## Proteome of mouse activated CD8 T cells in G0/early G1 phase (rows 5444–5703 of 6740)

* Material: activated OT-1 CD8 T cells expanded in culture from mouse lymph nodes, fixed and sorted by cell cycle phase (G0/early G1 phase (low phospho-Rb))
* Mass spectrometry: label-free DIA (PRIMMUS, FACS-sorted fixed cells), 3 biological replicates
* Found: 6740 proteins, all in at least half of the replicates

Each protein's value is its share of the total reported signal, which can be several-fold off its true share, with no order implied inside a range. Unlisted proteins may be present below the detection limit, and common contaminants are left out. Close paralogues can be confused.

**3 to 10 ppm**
* Abhd14b (Putative protein-lysine deacylase ABHD14B)
* Abhd15 (Protein ABHD15)
* Acbd5 (Acyl-CoA-binding domain-containing protein 5)
* Acp3 (Prostatic acid phosphatase)
* Actr6 (Actin-related protein 6)
* Adam19 (Disintegrin and metalloproteinase domain-containing protein 19)
* Adck1 (AarF domain-containing protein kinase 1)
* Adnp2 (Activity-dependent neuroprotector homeobox protein 2)
* Aggf1 (Angiogenic factor with G patch and FHA domains 1)
* Alg11 (GDP-Man:Man(3)GlcNAc(2)-PP-Dol alpha-1,2-mannosyltransferase)
* Ammecr1l (AMMECR1-like protein)
* Ap5b1 (AP-5 complex subunit beta-1)
* Aplf (Aprataxin and PNK-like factor)
* Arhgap5 (Rho GTPase-activating protein 5)
* Arl6 (ADP-ribosylation factor-like protein 6)
* Armh3 (Armadillo-like helical domain-containing protein 3)
* Arrb1 (Beta-arrestin-1)
* Asph (Aspartyl/asparaginyl beta-hydroxylase)
* Atg13 (Autophagy-related protein 13)
* Atp10a (Phospholipid-transporting ATPase VA)
* Atp7a (Copper-transporting ATPase 1)
* Atp9b (Probable phospholipid-transporting ATPase IIB)
* Atpaf1 (ATP synthase mitochondrial F1 complex assembly factor 1)
* Bahd1 (Bromo adjacent homology domain-containing 1 protein)
* Banp (Protein BANP)
* Bcor (BCL-6 corepressor)
* Bfar (Bifunctional apoptosis regulator)
* Bicral (BRD4-interacting chromatin-remodeling complex-associated protein-like)
* Bid (BH3-interacting domain death agonist)
* Birc5 (Baculoviral IAP repeat-containing protein 5)
* Brf1 (Transcription factor IIIB 90 kDa subunit)
* C1galt1c1 (C1GALT1-specific chaperone 1)
* Cab39l (Calcium-binding protein 39-like)
* Camsap2 (Calmodulin-regulated spectrin-associated protein 2)
* Capn5 (Calpain-5)
* Casp6 (Caspase-6)
* Castor1 (Cytosolic arginine sensor for mTORC1 subunit 1)
* Ccdc117 (Coiled-coil domain-containing protein 117)
* Ccr5 (C-C chemokine receptor type 5)
* Cd101 (Immunoglobulin superfamily member 2)
* Cd244 (Natural killer cell receptor 2B4)
* Cdc20 (Cell division cycle protein 20 homolog)
* Cdk5rap2 (CDK5 regulatory subunit-associated protein 2)
* Cenpt (Centromere protein T)
* Cenpu (Centromere protein U)
* Cep57 (Centrosomal protein of 57 kDa)
* Cep63 (Centrosomal protein of 63 kDa)
* Cers4 (Ceramide synthase 4)
* Chchd6 (MICOS complex subunit Mic25)
* Chd7 (Chromodomain-helicase-DNA-binding protein 7)
* Ckmt1 (Creatine kinase U-type, mitochondrial)
* Cmtr2 (Cap-specific mRNA (nucleoside-2'-O-)-methyltransferase 2)
* Cnnm3 (Metal transporter CNNM3)
* Cnst (Consortin)
* Coq3 (Ubiquinone biosynthesis O-methyltransferase, mitochondrial)
* Coq8b (Atypical kinase COQ8B, mitochondrial)
* Crcp (DNA-directed RNA polymerase III subunit RPC9)
* Cryl1 (Lambda-crystallin homolog)
* Csnk1g3 (Casein kinase I isoform gamma-3)
* Cuta (Protein CutA)
* Cutc (Copper homeostasis protein cutC homolog)
* Cyba (Cytochrome b-245 light chain)
* Cyth2 (Cytohesin-2)
* Dag1 (Dystroglycan 1)
* Dalrd3 (DALR anticodon-binding domain-containing protein 3)
* Dapp1 (Dual adapter for phosphotyrosine and 3-phosphotyrosine and 3-phosphoinositide)
* Dcaf15 (DDB1- and CUL4-associated factor 15)
* Dcxr (L-xylulose reductase)
* Ddx11 (ATP-dependent DNA helicase DDX11)
* Dgkd (Diacylglycerol kinase delta)
* Dhrsx (Polyprenol dehydrogenase)
* Dhx34 (Probable ATP-dependent RNA helicase DHX34)
* Dlg5 (Disks large homolog 5)
* Dolpp1 (Dolichyldiphosphatase 1)
* Dus1l (tRNA-dihydrouridine(16/17) synthase [NAD(P)(+)]-like)
* Dxo (Decapping and exoribonuclease protein)
* Dym (Dymeclin)
* Eaf1 (ELL-associated factor 1)
* Ebag9 (Receptor-binding cancer antigen expressed on SiSo cells)
* Eef1akmt2 (EEF1A lysine methyltransferase 2)
* Epc1 (Enhancer of polycomb homolog 1)
* Epg5 (Ectopic P granules protein 5 homolog)
* Epha2 (Ephrin type-A receptor 2)
* Esco2 (N-acetyltransferase ESCO2)
* Extl2 (Exostosin-like 2)
* Fas (Tumor necrosis factor receptor superfamily member 6)
* Fbxo4 (F-box only protein 4)
* Fig4 (Polyphosphoinositide phosphatase)
* Fmc1 (Protein FMC1 homolog)
* Fosl2 (Fos-related antigen 2)
* Foxred1 (FAD-dependent oxidoreductase domain-containing protein 1)
* Gemin8 (Gem-associated protein 8)
* Ggnbp2 (Gametogenetin-binding protein 2)
* Glce (D-glucuronyl C5-epimerase)
* Gpn1 (GPN-loop GTPase 1)
* Gpsm2 (G-protein-signaling modulator 2)
* Hagh (Hydroxyacylglutathione hydrolase, mitochondrial)
* Heatr5a (HEAT repeat-containing protein 5A)
* Hmces (Abasic site processing protein HMCES)
* Hps3 (BLOC-2 complex member HPS3)
* Hps5 (BLOC-2 complex member HPS5)
* Hspa2 (Heat shock-related 70 kDa protein 2)
* Ice2 (Little elongation complex subunit 2)
* Ift27 (Intraflagellar transport protein 27 homolog)
* Ikbke (Inhibitor of nuclear factor kappa-B kinase subunit epsilon)
* Il17ra (Interleukin-17 receptor A)
* Ipo13 (Importin-13)
* Iqsec1 (IQ motif and SEC7 domain-containing protein 1)
* Isca1 (Iron-sulfur cluster assembly 1 homolog, mitochondrial)
* Itgb3 (Integrin beta-3)
* Itprip (Inositol 1,4,5-trisphosphate receptor-interacting protein)
* Itpripl1 (Inositol 1,4,5-trisphosphate receptor-interacting protein-like 1)
* Itsn1 (Intersectin-1)
* Kbtbd4 (Kelch repeat and BTB domain-containing protein 4)
* Kctd5 (BTB/POZ domain-containing protein KCTD5)
* Kdm2b (Lysine-specific demethylase 2B)
* Kmt2a (Histone-lysine N-methyltransferase 2A)
* Leng1 (Leukocyte receptor cluster member 1 homolog)
* Lgalsl (Galectin-related protein)
* Mafk (Transcription factor MafK)
* Marchf5 (E3 ubiquitin-protein ligase MARCHF5)
* Mcat (Malonyl-CoA-acyl carrier protein transacylase, mitochondrial)
* Mcrs1 (Microspherule protein 1)
* Med30 (Mediator of RNA polymerase II transcription subunit 30)
* Mettl26 (Methyltransferase-like 26)
* Mettl6 (tRNA N(3)-cytidine methyltransferase METTL6)
* Mfn1 (Mitofusin-1)
* Mib1 (E3 ubiquitin-protein ligase MIB1)
* Micu2 (Calcium uptake protein 2, mitochondrial)
* Mis18bp1 (Mis18-binding protein 1)
* Mkln1 (Muskelin)
* Mospd2 (Motile sperm domain-containing protein 2)
* Mpp7 (MAGUK p55 subfamily member 7)
* Mrpl51 (Large ribosomal subunit protein mL51)
* Mrps12 (Small ribosomal subunit protein uS12m)
* Msh3 (DNA mismatch repair protein Msh3)
* Mtbp (Mdm2-binding protein)
* Mterf3 (Transcription termination factor 3, mitochondrial)
* Mthfs (5-formyltetrahydrofolate cyclo-ligase)
* Mtnd4 (NADH-ubiquinone oxidoreductase chain 4)
* Myadm (Myeloid-associated differentiation marker)
* Myl6b (Myosin light chain 6B)
* Nagpa (N-acetylglucosamine-1-phosphodiester alpha-N-acetylglucosaminidase)
* Nanp (N-acylneuraminate-9-phosphatase)
* Natd1 (Protein NATD1)
* Nek6 (Serine/threonine-protein kinase Nek6)
* Nfatc3 (Nuclear factor of activated T-cells, cytoplasmic 3)
* Nin (Ninein)
* Nr1h2 (Oxysterols receptor LXR-beta)
* Nr2c1 (Nuclear receptor subfamily 2 group C member 1)
* Nudt14 (Uridine diphosphate glucose pyrophosphatase NUDT14)
* Nuf2 (Kinetochore protein Nuf2)
* Numbl (Numb-like protein)
* Oasl2 (2'-5'-oligoadenylate synthase-like protein 2)
* Obi1 (ORC ubiquitin ligase 1)
* Odf2 (Outer dense fiber protein 2)
* Orc6 (Origin recognition complex subunit 6)
* Osbpl2 (Oxysterol-binding protein-related protein 2)
* Oxr1 (Oxidation resistance protein 1)
* P4ha2 (Prolyl 4-hydroxylase subunit alpha-2)
* Pdcd7 (Programmed cell death protein 7)
* Pdp1 ([Pyruvate dehydrogenase [acetyl-transferring]]-phosphatase 1, mitochondrial)
* Pdpr (Pyruvate dehydrogenase phosphatase regulatory subunit, mitochondrial)
* Pgm2l1 (Glucose 1,6-bisphosphate synthase)
* Phldb1 (Pleckstrin homology-like domain family B member 1)
* Pigo (GPI ethanolamine phosphate transferase 3, catalytic subunit)
* Pip4p2 (Type 2 phosphatidylinositol 4,5-bisphosphate 4-phosphatase)
* Plcb3 (1-phosphatidylinositol 4,5-bisphosphate phosphodiesterase beta-3)
* Plpp3 (Phospholipid phosphatase 3)
* Pnpla6 (Patatin-like phospholipase domain-containing protein 6)
* Pnpo (Pyridoxine-5'-phosphate oxidase)
* Poglut3 (Protein O-glucosyltransferase 3)
* Ppp1r35 (Protein phosphatase 1 regulatory subunit 35)
* Ppp3r1 (Calcineurin subunit B type 1)
* Prelid1 (PRELI domain-containing protein 1, mitochondrial)
* Prkag2 (5'-AMP-activated protein kinase subunit gamma-2)
* Prkd3 (Serine/threonine-protein kinase D3)
* Prkra (Interferon-inducible double-stranded RNA-dependent protein kinase activator A)
* Prr12 (Proline-rich protein 12)
* Ptcd1 (Pentatricopeptide repeat-containing protein 1, mitochondrial)
* Ptms (Parathymosin)
* Ptpn14 (Tyrosine-protein phosphatase non-receptor type 14)
* Pwwp3a (PWWP domain-containing DNA repair factor 3A)
* Rab23 (Ras-related protein Rab-23)
* Rab4a (Ras-related protein Rab-4A)
* Ralgapa1 (Ral GTPase-activating protein subunit alpha-1)
* Rbm43 (RNA-binding protein 43)
* Rdh14 (Retinol dehydrogenase 14)
* Reep3 (Receptor expression-enhancing protein 3)
* Rft1 (Man(5)GlcNAc(2)-PP-dolichol translocation protein RFT1)
* Rfxap (Regulatory factor X-associated protein)
* Rgs12 (Regulator of G-protein signaling 12)
* Rimoc1 (RAB7A-interacting MON1-CCZ1 complex subunit 1)
* Ring1 (E3 ubiquitin-protein ligase RING1)
* Rmdn1 (Regulator of microtubule dynamics protein 1)
* Rnf121 (E3 ubiquitin ligase Rnf121)
* Rogdi (Protein rogdi homolog)
* Rtel1 (Regulator of telomere elongation helicase 1)
* Sac3d1 (SAC3 domain-containing protein 1)
* Sccpdh (Saccharopine dehydrogenase-like oxidoreductase)
* Sdhaf4 (Succinate dehydrogenase assembly factor 4, mitochondrial)
* Sec14l1 (SEC14-like protein 1)
* Serpine2 (Glia-derived nexin)
* Ska2 (SKA complex subunit 2)
* Slc35c1 (GDP-fucose transporter 1)
* Slc35f2 (Solute carrier family 35 member F2)
* Slc44a1 (Choline transporter-like protein 1)
* Slc9a9 (Sodium/hydrogen exchanger 9)
* Smad1 (Mothers against decapentaplegic homolog 1)
* Sntb1 (Beta-1-syntrophin)
* Spag5 (Sperm-associated antigen 5)
* Specc1l (Cytospin-A)
* Ssbp1 (Single-stranded DNA-binding protein, mitochondrial)
* Stx16 (Syntaxin-16)
* Sypl1 (Synaptophysin-like protein 1)
* Szrd1 (SUZ RNA-binding domain-containing)
* Taf9b (Transcription initiation factor TFIID subunit 9B)
* Taok1 (Serine/threonine-protein kinase TAO1)
* Tax1bp3 (Tax1-binding protein 3)
* Tbc1d2 (TBC1 domain family member 2A)
* Tcf3 (Transcription factor E2-alpha)
* Tfb2m (Dimethyladenosine transferase 2, mitochondrial)
* Timm17a (Mitochondrial import inner membrane translocase subunit Tim17-A)
* Tinf2 (TERF1-interacting nuclear factor 2)
* Tle1 (Transducin-like enhancer protein 1)
* Tle4 (Transducin-like enhancer protein 4)
* Tmed3 (Transmembrane emp24 domain-containing protein 3)
* Tmem175 (Endosomal/lysosomal proton channel TMEM175)
* Tmem223 (Transmembrane protein 223)
* Tmem245 (Transmembrane protein 245)
* Tnfrsf10b (Tumor necrosis factor receptor superfamily member 10B)
* Tns3 (Tensin-3)
* Trio (Triple functional domain protein)
* Trmt61a (tRNA (adenine(58)-N(1))-methyltransferase catalytic subunit TRMT61A)
* Trmu (Mitochondrial tRNA-specific 2-thiouridylase 1)
* Ttc14 (Tetratricopeptide repeat protein 14)
* Ttc38 (Tetratricopeptide repeat protein 38)
* Ttc39c (Tetratricopeptide repeat protein 39C)
* Ube2e2 (Ubiquitin-conjugating enzyme E2 E2)
* Ube2g1 (Ubiquitin-conjugating enzyme E2 G1)
* Ubn1 (Ubinuclein-1)
* Ubr3 (E3 ubiquitin-protein ligase UBR3)
* Uevld (Ubiquitin-conjugating enzyme E2 variant 3)
* Usb1 (U6 snRNA phosphodiesterase 1)
* Usp1 (Ubiquitin carboxyl-terminal hydrolase 1)
* Wdr13 (WD repeat-containing protein 13)
* Wdr45b (WD repeat domain phosphoinositide-interacting protein 3)
* Wdr59 (GATOR2 complex protein WDR59)
* Wdr7 (WD repeat-containing protein 7)
* Yipf6 (Protein YIPF6)
* Zbed6 (Zinc finger BED domain-containing protein 6)
* Zc3h8 (Zinc finger CCCH domain-containing protein 8)
* Zc3hav1l (Zinc finger CCCH-type antiviral protein 1-like)
* Zer1 (Protein zer-1 homolog)
* Zfand5 (AN1-type zinc finger protein 5)
* Zhx2 (Zinc fingers and homeoboxes protein 2)
* Zmat5 (Zinc finger matrin-type protein 5)
* Zmym3 (Zinc finger MYM-type protein 3)
* Znf524 (Zinc finger protein 524)
* Zscan21 (Zinc finger and SCAN domain-containing protein 21)